ZNF765 (Zinc finger protein 765) in Homo sapiens

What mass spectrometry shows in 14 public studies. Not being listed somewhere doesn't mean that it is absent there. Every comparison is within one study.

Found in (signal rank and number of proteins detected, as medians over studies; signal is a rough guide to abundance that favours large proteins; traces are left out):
• cortical neurons [no. 600 of 2200 (1 study)]
• stem cell-derived cerebral organoids [no. 1900 of 5600 (1 study)]
• Caco-2 cells [no. 2300 of 7400 (1 study)]
• Calu-3 cells [no. 2300 of 7400 (1 study)]
• neural progenitor cells [no. 1400 of 2200 (1 study)]
• Calu-3 cells (Homo sapiens with Severe acute respiratory syndrome coronavirus 2) [no. 3300 of 7400 (1 study)]
• hESC-derived organoids [no. 4900 of 7200 (1 study)]
• prostate cancer cells [no. 5700 of 9600 (1 study)]
• induced pluripotent stem cells [no. 5400 of 8000 (1 study)]

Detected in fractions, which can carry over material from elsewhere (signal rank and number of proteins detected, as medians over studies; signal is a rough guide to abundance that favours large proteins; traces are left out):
• HEK293T cells, microsomes [no. 410 of 5600 (1 study)]

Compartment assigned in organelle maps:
• nucleus [NCI-H1975 cells, NCI-H2009 cells]

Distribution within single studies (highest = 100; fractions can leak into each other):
• HCC1937 cells 100, HCC70 cells 72, SK-BR-3 cells 70, MCF7 cells 69, down to HCC1569 cells 54
• MCF7 cells 100, CAL-51 cells 91, BT-20 cells 71, HCC1143 cells 68, down to MDA-MB-157 cells 35
• HCC1937 cells 100, MDA-MB-453 cells 68, MDA-MB-468 cells 66, BT-549 cells 64, down to HCC1599 cells 46
• cortical neurons 100, neural progenitor cells 13, induced pluripotent stem cells 3
• fractions of HEK293T cells: microsomes 100, SEC61b-positive ER membrane vesicles 51, whole 41

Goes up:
• cortical neurons differentiated from human induced pluripotent stem cells vs neural progenitor cells differentiated from human induced pluripotent stem cells | neurons vs neural progenitor cells | 5× (n=6)
• human KASUMI-2 acute lymphoblastic leukemia cells | triciribine (24 h) vs DMSO (24 h) | 1.4× (n=4)
• neural progenitor cells differentiated from human induced pluripotent stem cells vs human induced pluripotent stem cells | neural progenitor cells vs pluripotent stem cells | 4.4× (n=6)

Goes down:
• human Calu-3 cells | SARS-CoV-2 infection (24 h) vs mock | 1.9× (n=3)
• cultured human cells | FBL knockdown vs scrambled control, 96 h | 1.4× (n=3)
• human MDA-MB-231 breast cancer cells | palbociclib (7 days) vs DMSO, in serum-containing medium | 1.5× (n=2)
• human MDA-MB-231 breast cancer cells | palbociclib (7 days) vs DMSO, serum-free medium for the last 24 h | 1.3× (n=3)

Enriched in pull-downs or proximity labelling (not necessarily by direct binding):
• streptavidin pull-downs of biotinylated proteins from human HEK293 T-REx cells expressing miniTurboID-V5 | PRICKLE2 miniTurboID vs miniTurboID alone | 5.8× (n=5)
• streptavidin pull-downs of biotinylated proteins from human HEK293 T-REx cells expressing miniTurboID-V5 | PRICKLE3 miniTurboID vs miniTurboID alone | 5.4× (n=5)

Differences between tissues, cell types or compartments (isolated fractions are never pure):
• human HEK293T cells expressing cleavable epitope-tagged SEC61b | microsomes vs cell lysate | 2.4× higher (n=3)